Title: A-type voltage-gated potassium channel KCND3 (Kcnd3) in Mus musculus

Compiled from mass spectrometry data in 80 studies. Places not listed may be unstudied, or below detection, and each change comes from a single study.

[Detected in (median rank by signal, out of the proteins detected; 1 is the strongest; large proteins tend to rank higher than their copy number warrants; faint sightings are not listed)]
* hippocampal neurons — #2200 of 7300 (2 studies, 540 to 3900)
* striatum — #2700 of 7200 (4 studies, 1700 to 3800)
* dentate gyrus — #2200 of 4700 (1 study)
* hippocampus — #2500 of 5300 (20 studies, middle half 2200 to 3200)
* thalamus — #3200 of 8800 (1 study)
* cerebellum — #2800 of 6600 (5 studies, 2700 to 3500)
* hypothalamus — #3100 of 6700 (4 studies, 1600 to 4000)
* cortex — #3100 of 6700 (1 study)
* cerebral cortex — #3100 of 6600 (5 studies, 2700 to 5400)
* neural retina — #3300 of 6200 (2 studies, 3200 to 3400)
* retina — #3200 of 5400 (6 studies, 2700 to 4500)
* brain — #3500 of 6000 (23 studies, middle half 2300 to 3700)
* prefrontal cortex — #3500 of 5600 (2 studies, 3300 to 3700)
* nucleus accumbens — #3600 of 5400 (1 study)
* primary neurons — #4800 of 9200 (1 study)
* cortical neurons — #4700 of 8600 (1 study)

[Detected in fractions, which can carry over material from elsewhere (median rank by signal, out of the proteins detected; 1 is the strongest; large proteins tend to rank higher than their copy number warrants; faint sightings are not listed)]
* hippocampus, synaptosomes — #720 of 5000 (1 study)
* brain and spinal cord, myelin — #1100 of 4400 (1 study)
* striatum, synaptosomes — #2000 of 7800 (1 study)

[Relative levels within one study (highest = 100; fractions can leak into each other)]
* brain 100, liver 16, kidney 15

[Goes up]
* 4 weeks vs 1 week of age, in brain of C57BL/6J mice: 1.6-fold (n=9)

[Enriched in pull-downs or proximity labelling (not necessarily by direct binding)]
* PSD-targeted TurboID vs no TurboID, in streptavidin pull-downs from somatosensory cortex of Tlx3-Cre mice (layer 5 IT neurons): 2.3-fold (n=2)
* Anxa1-Cre APEX2 pull-down vs Cre-negative control, Lrrk2 G2019S vehicle, in streptavidin pull-downs of APEX2-biotinylated proteins from the striatum of adult mice with Anxa1-Cre-targeted dopamine axons: quantified only in G2019S vehicle (n=3)
* Anxa1-Cre APEX2 pull-down vs Cre-negative control, Lrrk2 G2019S vehicle, in streptavidin pull-downs of APEX2-biotinylated proteins from the substantia nigra pars compacta of adult mice with Anxa1-Cre-targeted dopamine neurons: 8.7-fold (n=3)

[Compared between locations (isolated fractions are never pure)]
* cranial vs spinal motor neurons, both untreated at 0 h, in Mus musculus: 1.9-fold lower (n=2)
* kidney vs brain, in Mus musculus: 6.8-fold lower (n=2)
* kidney vs brain, in Mus musculus: 6.9-fold lower (n=2)
* liver vs brain, in Mus musculus: 6.2-fold lower (n=2)
* liver vs brain, in Mus musculus: 6.3-fold lower (n=2)

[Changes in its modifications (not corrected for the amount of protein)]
* S591 phosphorylation (Q9Z0V1): high KCl (56 mM, 5 min) vs low KCl (5.6 mM, 5 min), in cultured hippocampal neurons from mouse embryos (DIV21): 1.7-fold lower (n=4)
* S592 phosphorylation (Q9Z0V1): TrkC D240A;D242A knock-in vs wild type, in hippocampus of 4-week-old mice: 1.6-fold higher (n=4)